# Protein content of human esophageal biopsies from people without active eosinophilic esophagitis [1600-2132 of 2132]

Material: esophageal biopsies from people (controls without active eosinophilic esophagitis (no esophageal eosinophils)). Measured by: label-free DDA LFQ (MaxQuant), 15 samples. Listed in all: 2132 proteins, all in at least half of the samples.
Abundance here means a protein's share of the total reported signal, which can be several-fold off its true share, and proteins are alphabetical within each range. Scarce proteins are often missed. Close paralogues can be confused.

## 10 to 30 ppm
AACS [Q86V21]
AASDHPPT [Q9NRN7]
ABCD3 [P28288]
ABCF1 [Q8NE71]
ABCF2 [Q9UG63]
ABHD11 [Q8NFV4]
ABRACL [Q9P1F3]
ACACA [Q13085]
ACAP2 [Q15057]
ACO1 [P21399]
ACOT11 [Q8WXI4]
ACSL3 [O95573]
ACSS2 [Q9NR19]
ACTR1B [P42025]
ADD3 [Q9UEY8]
ADI1 [Q9BV57]
ADSL [P30566]
AFG3L2 [Q9Y4W6]
AFM [P43652]
AGL [P35573]
AGPS [O00116]
AGR2 [O95994]
AGT [P01019]
AHCYL1/AHCYL2 [O43865]
AIP [O00170]
AKR1B1 [P15121]
ANK1 [P16157]
ANKRD22 [Q5VYY1]
ANKRD35 [Q8N283]
ANXA9 [O76027]
AP2B1 [P63010]
AP3D1 [O14617]
AP3S1 [Q92572]
APOC2 [P02655]
APOL1 [O14791]
ARHGEF10L [Q9HCE6]
ASS1 [P00966]
ATAD1 [Q8NBU5]
ATAD3A [Q9NVI7]
ATL2 [Q8NHH9]
ATP13A1 [Q9HD20]
ATP2B4 [P23634]
ATP6V0D1 [P61421]
BAX [Q07812]
BCL10 [O95999]
BDH1 [Q02338]
BDH2 [Q9BUT1]
BPNT1 [O95861]
BSG [P35613]
BUD31 [P41223]
BZW2 [Q9Y6E2]
CAB39 [Q9Y376]
CAD [P27708]
CALD1 [Q05682]
CAMSAP3 [Q9P1Y5]
CARS1 [P49589]
CASP1 [P29466]
CAVIN2 [O95810]
CCAR1 [Q8IX12]
CDC42BPB [Q9Y5S2]
CDK5RAP3 [Q96JB5]
CDKN2AIP [Q9NXV6]
CERS3 [Q8IU89]
CGN [Q9P2M7]
CHMP2B [Q9UQN3]
CHORDC1 [Q9UHD1]
CLEC3B [P05452]
CLIC4 [Q9Y696]
CLTA [P09496]
COPS2 [P61201]
COPS3 [Q9UNS2]
COPS6 [Q7L5N1]
CPSF7 [Q8N684]
CPT1A [P50416]
CPT2 [P23786]
Csnk2a1 [Q60737]
CUTA [O60888]
CYRIB [Q9NUQ9]
DBT [P11182]
DCPS [Q96C86]
DCTN4 [Q9UJW0]
DDX21 [Q9NR30]
DFFA [O00273]
DHRS4 [Q9BTZ2]
DHX15 [O43143]
DLAT [P10515]
DLG3 [Q92796]
DNAJC8 [O75937]
DNM1L [O00429]
DPYSL3 [Q14195]
DUOX1 [Q9NRD9]
DYNC1LI1 [Q9Y6G9]
EBP [Q15125]
ECI2 [O75521]
ECPAS [Q5VYK3]
EEF1E1 [O43324]
EFTUD2 [Q15029]
EHD1 [Q9H4M9]
EHD2 [Q9NZN4]
EML4 [Q9HC35]
EPHA2 [P29317]
EPS15L1 [Q9UBC2]
ERBB2 [P04626]
ERLIN1 [O75477]
ESRP2 [Q9H6T0]
ETFDH [Q16134]
EXOC5 [O00471]
EXOC8 [Q8IYI6]
FAH [P16930]
FAM3C [Q92520]
FAM3D [Q96BQ1]
FAM83B [Q5T0W9]
FEN1 [P39748]
FKBP8 [Q14318]
FLYWCH2 [Q96CP2]
FNTA [P49354]
FUT3/FUT6/FUT5 [P21217]
GAA [P10253]
GBP2 [P32456]
GET3 [O43681]
GFPT1 [Q06210]
GIGYF2 [Q6Y7W6]
GLRX5 [Q86SX6]
GMPPA [Q96IJ6]
GMPPB [Q9Y5P6]
GMPR2 [Q9P2T1]
GOLGA2 [Q08379]
GOSR1 [O95249]
GPHN [Q9NQX3]
GPS1 [Q13098]
GRHL1 [Q9NZI5]
H2AZ2/H2AZ1 [Q71UI9]
HCFC1 [P51610]
HCLS1 [P14317]
HDGFL2 [Q7Z4V5]
HEBP1 [Q9NRV9]
HIP1R [O75146]
HK2 [P52789]
HLA-B [P01889]
HM13 [Q8TCT9]
HMGCL [P35914]
HPRT1 [P00492]
HRG [P04196]
HTATIP2 [Q9BUP3]
HYPK [Q9NX55]
IDI1 [Q13907]
IGFL1 [Q6UW32]
ILK [Q13418]
ILVBL [A1L0T0]
IPO5 [O00410]
IRF6 [O14896]
IRGQ [Q8WZA9]
ISOC1 [Q96CN7]
ITGB4 [P16144]
ITIH1 [P19827]
JCHAIN [P01591]
KCTD12 [Q96CX2]
KIF21A [Q7Z4S6]
KLC1 [Q07866]
KLC3 [Q6P597]
KPNA6 [O60684]
KYAT3 [Q6YP21]
LAMTOR1 [Q6IAA8]
LAMTOR3 [Q9UHA4]
LANCL1 [O43813]
LARP1 [Q6PKG0]
LBR [Q14739]
LCN2 [P80188]
LHPP [Q9H008]
LMF2 [Q9BU23]
LNPK [Q9C0E8]
LONP1 [P36776]
LRRFIP2 [Q9Y608]
LSM12 [Q3MHD2]
LSM14A [Q8ND56]
LSM14B [Q9BX40]
LSM3 [P62310]
LSP1 [P33241]
LSS [P48449]
LUC7L3 [O95232]
LYAR [Q9NX58]
MACROH2A2 [Q9P0M6]
MAGT1 [Q9H0U3]
MAP2K2 [P36507]
MAP7 [Q14244]
MCM2 [P49736]
MCM3 [P25205]
MCM5 [P33992]
MCM6 [Q14566]
MCM7 [P33993]
MCTS1 [Q9ULC4]
ME2 [P23368]
MECP2 [P51608]
MEMO1 [Q9Y316]
MGMT [P16455]
MMAB [Q96EY8]
MOB1A/MOB1B [Q9H8S9]
MOB4 [Q9Y3A3]
MPI [A5A6K3]
MRI1 [Q9BV20]
MRPL15 [Q9P015]
MRPL28 [Q13084]
MRPL43 [Q8N983]
MRPL45 [Q9BRJ2]
MRPL46 [Q9H2W6]
MRPS23 [Q9Y3D9]
MRPS28 [Q9Y2Q9]
MTA2 [O94776]
MUC1 [P15941]
MVB12A [Q96EY5]
MVK [Q03426]
MX1 [P20591]
MYCBP [Q99417]
MYO1D [O94832]
MYO1E [Q12965]
NAE1 [Q13564]
NAPG [Q99747]
NAXE [Q8NCW5]
NBEAL2 [Q6ZNJ1]
NDUFA10 [O95299]
NDUFA6 [P56556]
NDUFA9 [Q16795]
NDUFS4 [O43181]
NDUFV2 [P19404]
NDUFV3 [P56181]
NFIC [P08651]
NFKB1 [P19838]
NNT [Q13423]
NOP2 [P46087]
NPLOC4 [Q8TAT6]
NPTN [Q9Y639]
NT5DC1 [Q5TFE4]
NUP153 [P49790]
NUP214 [P35658]
NUP98 [P52948]
OCIAD1 [Q9NX40]
Oga [Q9EQQ9]
OGN [P20774]
OPA1 [O60313]
OPTN [Q96CV9]
PACSIN2 [Q9UNF0]
PAFAH1B1 [P43034]
PALLD [Q8WX93]
PDHX [O00330]
PDS5A [Q29RF7]
PEA15 [Q15121]
PFAS [O15067]
PFKM [P08237]
PGA3/PGA5/PGA4 [P0DJD8]
PGLYRP2 [Q96PD5]
PITRM1 [Q5JRX3]
PKP2 [Q99959]
PLAA [Q9Y263]
PLEKHA7 [Q6IQ23]
PLRG1 [O43660]
PMM2 [O15305]
PMPCA [Q10713]
PMPCB [O75439]
POLDIP3 [Q9BY77]
POLR1C [O15160]
Polr2a [P08775]
PON1 [P27169]
PPDPF [Q9H3Y8]
PPFIBP2 [Q8ND30]
PPID [Q08752]
PPIH [O43447]
PPME1 [Q9Y570]
PPP4R1 [Q8TF05]
PPP4R2 [Q9NY27]
PPT1 [P50897]
PQBP1 [A2T806]
PRKCD [Q05655]
PRPF6 [O94906]
PRPF8 [Q6P2Q9]
PRPSAP2 [O60256]
PSMA4 [P25789]
PSMB10 [P40306]
PSMB8 [P28062]
PSMD5 [Q16401]
PSPC1 [Q8WXF1]
PUF60 [Q9UHX1]
PYCARD [Q9ULZ3]
RAB13 [P51153]
RAB18 [Q9NP72]
RAB35 [Q15286]
RAB3GAP2 [Q9H2M9]
RAB8A [P61006]
RAD23B [P54727]
RAE1 [P78406]
RANBP2 [P49792]
RANBP9 [Q96S59]
RAP1GDS1 [P52306]
RAP2B [P61225]
RBM47 [A0AV96]
RDX [P35241]
RELA [Q04206]
RELCH [Q9P260]
REPS1 [Q96D71]
RHOT2 [Q8IXI1]
RNASE7 [Q9H1E1]
RO60 [P10155]
RPA3 [P35244]
RPL36AL [Q969Q0]
RPL37 [P61927]
RPRD1B [Q9NQG5]
RPS6KA3 [P51812]
RRM1 [P23921]
RRP12 [Q5JTH9]
RTRAF [Q9Y224]
SACM1L [Q9NTJ5]
SAP18 [O00422]
SART3 [Q15020]
SCAMP3 [O14828]
SDCBP2 [Q9H190]
SEC23A [Q15436]
SEC62 [Q99442]
SELENBP1 [Q13228]
SEPTIN11 [Q9NVA2]
SERF2 [P84101]
SERPINB4 [P48594]
SERPINB6 [P35237]
SERPINF2 [P08697]
SF3B1 [O75533]
SF3B6 [Q9Y3B4]
SFXN1 [Q9H9B4]
SGPL1 [O95470]
SH2D4A [Q9H788]
SH3PXD2A [Q5TCZ1]
SHTN1 [A0MZ66]
SLAIN2 [Q9P270]
SLC25A10 [Q9UBX3]
SLC25A13 [Q9UJS0]
SLC25A24 [Q6NUK1]
SLC27A4 [Q6P1M0]
SLC3A2 [P08195]
SMAP1 [Q8IYB5]
SMARCC2 [Q8TAQ2]
SMARCE1 [Q969G3]
SMC1A [Q14683]
SMU1 [Q2TAY7]
SNCA [P37840]
SNRNP200 [O75643]
SNRPA1 [P09661]
SNX9 [Q9Y5X1]
SON [P18583]
SOWAHC [Q53LP3]
SP1 [P08047]
SPR [P35270]
SRC [P12931]
SRM [P19623]
SRP19 [P09132]
SRP54 [P61011]
SRP68 [Q9UHB9]
SRP72 [O76094]
SRPRA [P08240]
SRSF11 [Q05519]
SSR4 [P51571]
SSRP1 [Q08945]
STAT1 [P42224]
STK39 [Q9UEW8]
STT3B [Q8TCJ2]
STX12 [Q86Y82]
STXBP3 [O00186]
SUCLA2 [Q9P2R7]
SUMF2 [Q8NBJ7]
Sumo1 [P63166]
SYAP1 [Q96A49]
SZRD1 [Q7Z422]
TAP1 [Q03518]
TAPBP [O15533]
TBCB [Q99426]
TBL2 [Q9Y4P3]
TCEA1 [P23193]
TCERG1 [O14776]
THEM6 [Q8WUY1]
THOC3 [Q96J01]
TIAL1 [Q01085]
TIMM44 [O43615]
TIMM8B [Q9Y5J9]
TJP3 [O95049]
TM9SF3 [Q9HD45]
TMPRSS11A [Q6ZMR5]
TMT1A [Q9H8H3]
TMX1 [Q9H3N1]
TMX2 [Q9Y320]
TNPO1 [Q92973]
TRA2A [Q13595]
TRMT112 [Q9UI30]
TSN [Q15631]
TSNAX [Q99598]
TTC9 [Q92623]
TUBG2/TUBG1 [Q9NRH3]
TUFT1 [Q9NNX1]
TXNDC12 [O95881]
UBA5 [Q9GZZ9]
UBE2G1 [P62253]
Ube2l3 [P68037]
UBR4 [Q5T4S7]
UCHL5 [Q9Y5K5]
UGGT1 [Q9NYU2]
UROD [P06132]
USP15 [Q9Y4E8]
vps29 [Q7ZV68]
VPS37B [Q9H9H4]
VPS4A [Q9UN37]
WASHC2C/WASHC2A [Q9Y4E1]
WDR13 [Q9H1Z4]
XPNPEP1 [Q9NQW7]
XPO1 [O14980]
XRN2 [Q9H0D6]
YOD1 [Q5VVQ6]
YTHDC1 [Q96MU7]
ZBTB7B [O15156]
ZC3H15 [Q8WU90]
ZDHHC13 [Q8IUH4]
ZNF326 [Q5BKZ1]
ZRANB2 [O95218]

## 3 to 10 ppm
ACADSB [P45954]
ALDH18A1 [P54886]
ALOX15 [P16050]
ARHGEF1 [Q92888]
ARHGEF5 [Q12774]
ASCC2 [Q9H1I8]
ASPH [Q12797]
BROX [Q5VW32]
CAPN14 [A8MX76]
CDC5L [Q99459]
CERT1 [Q9Y5P4]
CHID1 [Q9BWS9]
CKAP5 [Q14008]
COL18A1 [P39060]
COMMD8 [Q9NX08]
COMMD9 [Q9P000]
COPG2 [Q9UBF2]
CORO7 [P57737]
CTCF [P49711]
CTSC [P53634]
CUL4B [Q13620]
CYBB [P04839]
DDX42 [Q86XP3]
DNAJC9 [Q8WXX5]
DOCK9 [Q9BZ29]
DPYD [Q12882]
DRG1 [Q9Y295]
EBNA1BP2 [Q99848]
ECHDC3 [Q96DC8]
EIF3M [Q7L2H7]
ENOPH1 [Q9UHY7]
ERAP1 [Q9NZ08]
EXOC1 [Q9NV70]
FAM98B [Q52LJ0]
FCHO2 [Q0JRZ9]
FLG2 [Q5D862]
GALNT7 [Q86SF2]
HECTD1 [Q9ULT8]
HMBS [P08397]
HOOK3 [Q86VS8]
HRNR [Q86YZ3]
HTATSF1 [O43719]
IDE [P14735]
IDH3B [O43837]
IDH3G [P51553]
IPO4 [Q8TEX9]
KLKB1 [P03952]
LEMD2 [Q8NC56]
LGALSL [Q3ZCW2]
LSM7 [Q9UK45]
MAP2K3 [P46734]
MICALL1 [Q8N3F8]
MRPL39 [Q9NYK5]
MRPL47 [Q9HD33]
MRPS5 [P82675]
MYBBP1A [Q9BQG0]
MYLK [Q15746]
NCLN [Q969V3]
NDRG3 [Q9UGV2]
NDUFA12 [Q9UI09]
NDUFA4 [O00483]
NEMF [O60524]
NRBP1 [Q9UHY1]
NUBP2 [Q9Y5Y2]
NUP50 [Q9UKX7]
OSBP [P22059]
PAX9/PAX1 [P55771]
PC [P11498]
PEF1 [Q9UBV8]
PNPT1 [Q8TCS8]
POLR2B [P30876]
PPP1CC [P36873]
PRG2 [P13727]
PRKAA1 [Q13131]
PRPF31 [Q8WWY3]
PSME3IP1 [Q9GZU8]
PTPN6 [P29350]
RABIF [P47224]
RBM25 [P49756]
RBMXL1 [Q96E39]
RIDA [P52758]
RPIA [P49247]
RTCA [O00442]
SAR1A [Q9NR31]
SCAF4 [O95104]
SEC61A1 [P61619]
SEPHS1 [P49903]
SEPTIN5 [Q99719]
SH3BGRL2 [Q9UJC5]
SLC25A12 [O75746]
SRRM1 [Q8IYB3]
STAT6 [P42226]
TAGLN [Q01995]
TAP2 [Q03519]
TBC1D5 [Q92609]
TCEAL3/TCEAL5 [Q969E4]
TFRC [P02786]
THOP1 [P52888]
THYN1 [Q9P016]
TOP2B [Q02880]
TPM1 [P09493]
TPPP [O94811]
TRAFD1 [O14545]
UBA6 [A0AVT1]
UBXN6 [Q9BZV1]
USP6NL [Q92738]
USP9X [Q93008]
WASL [O00401]
XPO7 [Q9UIA9]

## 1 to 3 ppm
CLPX [O76031]
COL6A2 [P12110]
DNAJC21 [Q5F1R6]
LTF [P02788]
TNC [P24821]

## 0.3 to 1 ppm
EPPK1 [P58107]
MYH11 [P35749]